PF3D7_1034000, Sec1 family protein, putative, Plasmodium falciparum [Q8IJ69]

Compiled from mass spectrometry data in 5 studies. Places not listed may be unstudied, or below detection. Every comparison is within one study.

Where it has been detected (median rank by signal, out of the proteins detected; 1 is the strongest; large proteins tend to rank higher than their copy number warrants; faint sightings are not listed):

- gametocytes | #850 of 4300 (1 study)
- cultured cells | #1400 of 3800 (2 studies, 1200 to 1600)
- asexual blood stage (Plasmodium falciparum with Homo sapiens) | #1800 of 5900 (1 study)
- stage V gametocytes | #1200 of 2300 (1 study)
- cultured cells (Plasmodium falciparum with Homo sapiens) | #1600 of 2500 (1 study)